Title: NDUFV1 NADH dehydrogenase [ubiquinone] flavoprotein 1, mitochondrial in Chlorocebus sabaeus

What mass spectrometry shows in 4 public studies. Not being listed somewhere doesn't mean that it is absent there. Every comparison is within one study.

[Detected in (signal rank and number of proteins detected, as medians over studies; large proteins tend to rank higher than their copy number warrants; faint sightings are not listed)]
  COS-7 cells	rank 1400 of 7900 (1 study)
  Vero E6 cells (Chlorocebus sabaeus with Severe acute respiratory syndrome coronavirus 2)	rank 1300 of 4400 (3 studies, 880 to 2000)
  Vero E6 cells	rank 1400 of 5100 (2 studies, 670 to 2100)